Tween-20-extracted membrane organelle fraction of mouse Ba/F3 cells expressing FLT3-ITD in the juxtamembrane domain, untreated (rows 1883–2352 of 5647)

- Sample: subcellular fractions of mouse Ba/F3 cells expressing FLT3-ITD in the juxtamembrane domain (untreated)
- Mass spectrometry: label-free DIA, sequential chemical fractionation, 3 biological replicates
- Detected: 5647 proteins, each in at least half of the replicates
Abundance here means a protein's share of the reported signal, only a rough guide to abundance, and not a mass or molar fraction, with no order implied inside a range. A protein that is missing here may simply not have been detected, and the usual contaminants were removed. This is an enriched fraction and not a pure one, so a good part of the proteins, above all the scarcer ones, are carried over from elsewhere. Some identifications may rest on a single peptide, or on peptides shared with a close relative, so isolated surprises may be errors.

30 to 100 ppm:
Symbol	Usual location
1600014C10Rik	
4931406C07Rik	
Abcf1	cytoplasm and nucleus
Abcf2	
Actr1a	cytoplasm and cytoskeleton
Ada	cell membrane and cell junction
Add1	cytoplasm and cytoskeleton
Akr1b10	
Aldh6a1	mitochondrion
Alg11	endoplasmic reticulum
Alg2	endoplasmic reticulum
Alkbh7	mitochondrion
Alox5ap	nucleus and endoplasmic reticulum
Ampd2	
Angptl2	secreted
Anxa3	
Ap1g1	Golgi and cytoplasmic vesicle
Ap1s1	Golgi and cytoplasmic vesicle membrane
Ap2a1	cell membrane and membrane
Ap2a2	cell membrane and membrane
Ap2b1	cell membrane and membrane
Apbb1ip	cell membrane and cell projection
Apeh	cytoplasm
Apool	mitochondrion
Arfip2	Golgi
Arhgef12	cytoplasm and membrane
Armc1	cytoplasm and mitochondrion
Asrgl1	cytoplasm
Atg3	cytoplasm
Atp1a3	cell membrane
Atp2b1	cell membrane and basolateral cell membrane
Atp6ap1	endoplasmic reticulum and cytoplasmic vesicle
Atp6v0a1	cytoplasmic vesicle and clathrin-coated vesicle membrane
Bet1	endoplasmic reticulum and Golgi
Bin2	cytoplasm and cell projection
Blvra	cytoplasm and cytosol
Bpnt1	
Btk	cytoplasm and cell membrane
Capn2	cytoplasm and cell membrane
Carm1	nucleus and cytoplasm
Casp7	cytoplasm and cytosol
Cast	
Cbr4	mitochondrion
Ccdc12	
Cd68	endosome membrane and lysosome
Cdca3	cytoplasm and cytosol
Cdk11b	
Cdk4	cytoplasm and nucleus
Cdk9	nucleus and cytoplasm
Cfap99	
Chd4	nucleus and cytoplasm
Chmp2a	late endosome membrane and cytoplasm
Ciao2b	nucleus and cytoplasm
Cks2	
Cluh	cytoplasm and cytoplasmic granule
Cnp	membrane and melanosome
Cog4	cytoplasm and cytosol
Cog5	cytoplasm and cytosol
Commd2	cytoplasm
Cops5	cytoplasm and cytosol
Coq8b	mitochondrion and cytoplasm
Coro1b	cytoplasm and cytoskeleton
Coro7	Golgi and cytoplasmic vesicle
Cox15	mitochondrion
Cox17	mitochondrion and cytoplasm
Cox20	mitochondrion
Cpne3	nucleus and cytoplasm
Cpsf2	nucleus
Cpsf7	nucleus and cytoplasm
Cpt1a	mitochondrion
Cr1l	membrane
Cryz	cytoplasm
Cryzl1	early endosome
Csf2rb2	membrane
Csgalnact2	Golgi
Csk	cytoplasm and cell membrane
Csrp1	nucleus
Cstf1	nucleus
Ctbp2	nucleus and synapse
Ctnnbl1	nucleus
Cul1	
Cul3	nucleus and Golgi
Dbnl	cytoplasm and cytoskeleton
Ddrgk1	endoplasmic reticulum
Dek	nucleus
Denr	cytoplasm
Dera	cytoplasm and cytoplasmic granule
Dhrsx	lipid droplet and secreted
Dlgap5	nucleus and cytoplasm
Dmac2l	mitochondrion
Dnajb1	cytoplasm and nucleus
Dnajc19	mitochondrion
Dnajc8	nucleus
Dnph1	cytoplasm and nucleus
Dock10	nucleus and cytoplasm
Dock8	cytoplasm and cell membrane
Dok2	
Dpf2	nucleus and cytoplasm
Dpy30	nucleus and Golgi
Drg2	nucleus and cytoplasm
Dync1li1	cytoplasm and chromosome
Ebp	endoplasmic reticulum and nucleus
Eea1	cytoplasm and early endosome membrane
Eef1e1	cytoplasm and nucleus
Eif2a	
Eif2b4	cytoplasm and cytosol
Eif4g2	
Eif5	cytoplasm
Eif5b	cytoplasm
Emc3	endoplasmic reticulum
Emc4	endoplasmic reticulum
Emc7	endoplasmic reticulum
Enoph1	cytoplasm and nucleus
Enpp4	cell membrane
Eny2	nucleus and nucleoplasm
Epb41l2	cytoplasm and cytoskeleton
Eps15	cytoplasm and cell membrane
Eps15l1	cell membrane and nucleus
Ergic1	endoplasmic reticulum and Golgi
Ergic3	endoplasmic reticulum and Golgi
Exosc8	cytoplasm and nucleus
Faf1	nucleus
FAM120A	cytoplasm and cell membrane
Fastkd2	mitochondrion
Fndc3a	Golgi
Frg1	nucleus and cajal body
Fuca2	secreted
Gar1	nucleus and nucleolus
Gbe1	
Gbf1	Golgi and endoplasmic reticulum
Gcdh	mitochondrion
Gdi1	cytoplasm and Golgi
Get4	cytoplasm and cytosol
Gfpt1	
Gk	mitochondrion and nucleus
Gla	lysosome
Gls2	mitochondrion
Gm2a	lysosome
Gnl3	nucleus and nucleolus
Gns	lysosome
Gosr2	Golgi and endoplasmic reticulum
Gphn	postsynaptic cell membrane and cell membrane
Grsf1	mitochondrion
Grwd1	nucleus and nucleolus
Gsdmdc1	
Gtf2a1	nucleus
Gtf2i	cytoplasm and nucleus
Gtpbp4	nucleus and nucleolus
Guf1	mitochondrion
H2afx	
Hagh	mitochondrion and cytoplasm
Hars2	mitochondrion
Has1	membrane
Hdac1	nucleus
Hdgfl2	cytoplasm and nucleus
Hdhd2	
Hdhd3	
Hgh1	
Hikeshi	cytoplasm and cytosol
Hint3	cytoplasm and nucleus
Hmgcs1	cytoplasm
Hsbp1	nucleus
Hspbp1	
Iah1	
Icam1	membrane
Icam2	membrane and cell projection
Igbp1	cytoplasm
Igf1r	cell membrane
Igtp	endoplasmic reticulum and cytoplasmic vesicle membrane
Il2ra	membrane
Il3ra	cell membrane and endomembrane system
Immp1l	mitochondrion
Iqgap2	
Itga5	cell membrane and cell junction
Itgb7	cell membrane
Itpr1	endoplasmic reticulum and cytoplasmic vesicle
Itpr2	endoplasmic reticulum and cytoplasmic vesicle
Jak1	endomembrane system
Jmjd8	endoplasmic reticulum and cytoplasm
Jpt1	nucleus and cytoplasm
Kcnn4	cell membrane and cell projection
Kctd9	
Kdm1a	nucleus and chromosome
Klc1	cell projection and growth cone
Kpna1	cytoplasm and nucleus
Kyat1	cytoplasm and cytosol
Lactb2	mitochondrion
Lamtor3	late endosome membrane
Lpcat4	endoplasmic reticulum
Lrrc47	
Luc7l3	nucleus
Lyn	cell membrane and nucleus
Lypla2	cytoplasm
Lyplal1	cytoplasm and cytosol
Lyrm2	mitochondrion
Macrod1	nucleus
Magt1	cell membrane and endoplasmic reticulum
Malsu1	mitochondrion
Map3k5	cytoplasm and endoplasmic reticulum
Mapk3	cytoplasm and nucleus
Mar-05	
Marf1	peroxisome
Mavs	mitochondrion and peroxisome
Mcat	mitochondrion
Mccc1	mitochondrion
Mcee	mitochondrion
Mcu	mitochondrion
Mecom	nucleus and cytoplasm
Memo1	
Mettl7a1	
Mff	mitochondrion and peroxisome
Mfge8	membrane and secreted
Mgat2	Golgi
Mki67	chromosome and nucleus
Mlycd	cytoplasm and mitochondrion
Mob4	cytoplasm and perinuclear region
Mrfap1	nucleus and cytoplasm
Mrpl27	mitochondrion
Mrpl28	mitochondrion
Mrpl44	mitochondrion
Mrpl55	mitochondrion
Mrps14	mitochondrion
Mrps24	mitochondrion
Mrps31	mitochondrion
Msra	mitochondrion and cytoplasm
Mtatp8	mitochondrion
Mtif2	mitochondrion
Mtmr6	cytoplasm and endoplasmic reticulum
Mto1	mitochondrion
Mtrex	nucleus and nucleoplasm
Myo1b	
Myo1g	cell membrane and cell projection
Naa15	cytoplasm and nucleus
Ncf2	cytoplasm
Ncf4	cytoplasm and cytosol
Nck1	cytoplasm and endoplasmic reticulum
Ndufaf1	mitochondrion
Ndufaf3	nucleus and mitochondrion
Ndufb3	mitochondrion
Ndufb4	mitochondrion
Ndufb6	mitochondrion
Ndufs5	mitochondrion
Necap2	cytoplasmic vesicle and clathrin-coated vesicle membrane
Nfkb2	nucleus and cytoplasm
Nfyb	nucleus
Nfyc	nucleus
Nhlrc2	cytoplasm and cytosol
Nif3l1	cytoplasm and nucleus
Nme3	mitochondrion and cytoplasm
Nmral1	cytoplasm and perinuclear region
Nmt1	cytoplasm and cytosol
Nop2	nucleus and nucleolus
Nt5c2	cytoplasm and cytosol
Ntmt1	nucleus
Nubp1	cytoplasm and nucleus
Nubp2	nucleus and cytoplasm
Nucks1	nucleus and chromosome
Nudcd3	
Nudt16	nucleus and nucleolus
Nudt2	
Nudt9	mitochondrion
Numa1	nucleus and nucleoplasm
Nup153	nucleus and nuclear pore complex
Nup210	nucleus and nuclear pore complex
Nup214	nucleus and nuclear pore complex
Nup35	nucleus and nuclear pore complex
Nxn	cytoplasm and cytosol
Ociad1	endosome
Odr4	membrane
Oxnad1	
Padi4	cytoplasm and nucleus
Pam16	mitochondrion
Parp1	chromosome and nucleus
Pcbd2	
Pde3b	membrane
Pdpr	mitochondrion
Pdss1	mitochondrion
Pdss2	mitochondrion
Pdxdc1	
Pef1	cytoplasm and endoplasmic reticulum
Pex14	peroxisome
Pex6	cytoplasm and cytosol
Pfdn4	
Pgs1	mitochondrion
Phpt1	cytoplasm
Pi4k2a	Golgi and membrane raft
Picalm	cell membrane and membrane
Pigk	endoplasmic reticulum
Pklr	
Pla2g12a	secreted and cytoplasm
Plk1	nucleus and chromosome
Pmm2	cytoplasm
Podxl	apical cell membrane and cell projection
Pogz	nucleus and chromosome
Pola2	nucleus
Pold2	nucleus
Pold3	cytoplasm and nucleus
Polr2b	nucleus
Polr2c	nucleus
Polr2e	nucleus and nucleolus
Pomp	cytoplasm and cytosol
Pon2	membrane
Ppie	nucleus
Ppih	nucleus and cytoplasm
Ppp1cc	cytoplasm and nucleus
Ppp2r1b	
Ppp3r1	cytoplasm and cytosol
Ppp4c	cytoplasm and nucleus
Ppp6c	mitochondrion and cytoplasm
Pptc7	mitochondrion
Pqbp1	nucleus and cytoplasmic granule
Prkcd	cytoplasm and perinuclear region
Pros1	secreted
Prpf4	nucleus
Prpf40a	nucleus
Prpf6	nucleus and nucleoplasm
Prpsap2	
Prrc2c	cytoplasm and stress granule
Psmb5	cytoplasm and nucleus
Psmg1	cytoplasm and endoplasmic reticulum
Pspc1	nucleus and nucleolus
Ptk2b	cytoplasm and perinuclear region
Ptma	nucleus
Ptpmt1	mitochondrion
Ptpn7	cytoplasm and cytoskeleton
Ptpra	cell membrane and cell junction
Pttg1ip	cell membrane and cytoplasm
Pura	nucleus
Pus1	nucleus and cytoplasm
Pus7	nucleus
Pwp2	nucleus and nucleolus
Pygb	
Rab38	cell membrane and cytoplasmic vesicle
Rab3d	cell membrane
Rab4b	cell membrane and early endosome membrane
Rabep2	cytoplasm and early endosome
Rae1	cytoplasm and nucleus
Ranbp2	nucleus and nuclear pore complex
Ranbp3	cytoplasm and nucleus
Rap1gds1	cytoplasm and cytosol
Rap2b	recycling endosome membrane
Rap2c	cytoplasm and recycling endosome membrane
Rbm17	nucleus
Rbm25	nucleus and cytoplasm
Rbm8a	nucleus and cytoplasm
Rcor1	nucleus
Rdh14	
Recql5	nucleus and nucleoplasm
Rfc5	nucleus
Rheb	endomembrane system and lysosome
Rhot2	mitochondrion
Rnmt	nucleus
Rpe	
Rpl37	cytoplasm
Rps6ka3	nucleus and cytoplasm
Rras2	cell membrane and Golgi
Rrp1	nucleus and nucleolus
Rtn4ip1	mitochondrion
Safb	nucleus
Samhd1	nucleus and chromosome
Samm50	mitochondrion and cytoplasm
Sart1	nucleus
Sart3	nucleus and nucleoplasm
Scfd2	
Sdcbp	cell junction and focal adhesion
Sdhaf2	mitochondrion
Sec24d	
Sec62	endoplasmic reticulum
Sec63	endoplasmic reticulum
Selenot	endoplasmic reticulum
Sephs1	cell membrane and nucleus
Sf3b4	nucleus
Sh3gl1	cytoplasm and early endosome membrane
Slc38a2	cell membrane
Smap1	cell membrane
Smc2	nucleus and cytoplasm
Smc3	nucleus and chromosome
Smchd1	chromosome
Smndc1	nucleus and cajal body
Smu1	cytoplasm and nucleus
Smyd5	cytoplasm
Snap29	cytoplasm and Golgi
Snrnp40	nucleus
Snw1	nucleus
Snx17	cytoplasm and early endosome
Snx27	early endosome membrane and cytoplasm
Sord	mitochondrion and cell projection
Sos1	
Spg21	cytoplasm
Ssu72	nucleus and cytoplasm
St8sia4	Golgi and secreted
Stmn2	cytoplasm and perinuclear region
Strn	cytoplasm and membrane
Sumo2	nucleus and pml body
Supt16	
Supv3l1	nucleus and mitochondrion
Swap70	cytoplasm and cell membrane
Sympk	cytoplasm and cytoskeleton
Syne1	nucleus and cytoplasm
Syne2	nucleus and sarcoplasmic reticulum membrane
Sypl1	cytoplasmic vesicle membrane and melanosome
Tagln3	
Tap1	endoplasmic reticulum
Tbc1d15	cytoplasm
Tbcb	cytoplasm and cytoskeleton
Tbcd	cell junction and tight junction
Tbl2	
Tha1	
Timm8a1	mitochondrion
Timm9	mitochondrion
Tmem11	mitochondrion
Tmem123	membrane
Tmem168	nucleus
Tmem19	membrane
Tmem59	late endosome membrane and lysosome
Tmem68	endoplasmic reticulum
Tmf1	cytoplasm and nucleus
Tmod2	cytoplasm and cytoskeleton
Tnpo2	cytoplasm and nucleus
Tnpo3	nucleus and cytoplasm
Tollip	cytoplasm and endosome
Tor1aip2	
Tor3a	cytoplasm and endoplasmic reticulum
Trappc8	
Trip13	
Tspan3	membrane
Tspan8	cell membrane
Tspo	mitochondrion and membrane
Tstd3	
Ttn	cytoplasm and nucleus
Twf2	cytoplasm and cytoskeleton
Twsg1	secreted
Txndc11	endoplasmic reticulum
Txndc15	cell projection and cilium membrane
Uap1l1	
Ubap2	nucleus and chromosome
Ube2b	cell membrane and nucleus
Ube2g1	
Ube2g2	endoplasmic reticulum and lipid droplet
Ube2j2	endoplasmic reticulum
Ube2v2	
Ube2z	cytoplasm and nucleus
Ube4b	cytoplasm and nucleus
Ubtf	nucleus and nucleolus
Uck2	
Ufc1	
Ufl1	endoplasmic reticulum and cytoplasm
Ugp2	cytoplasm
Usp39	nucleus
Usp4	cytoplasm and nucleus
Vamp7	cytoplasmic vesicle and secretory vesicle membrane
Vmp1	endoplasmic reticulum and cell membrane
Vps36	cytoplasm and endosome
Vps4b	late endosome membrane
Vti1a	Golgi
Vti1b	early endosome membrane and late endosome membrane
Washc2	early endosome membrane and cell membrane
Wdhd1	nucleus and nucleoplasm
Wdr12	nucleus and nucleolus
Wdr5	nucleus
Wdr61	
Wdr77	nucleus and cytoplasm
Xpo5	nucleus and cytoplasm
Zc3h11a	nucleus
Zc3hav1	cytoplasm and nucleus
Zdhhc6	endoplasmic reticulum
Zfr	nucleus and cytoplasm
Znf385a	cytoplasm and nucleus
Znf706	cytoplasm and nucleus
Zyx	cytoplasm and cytoskeleton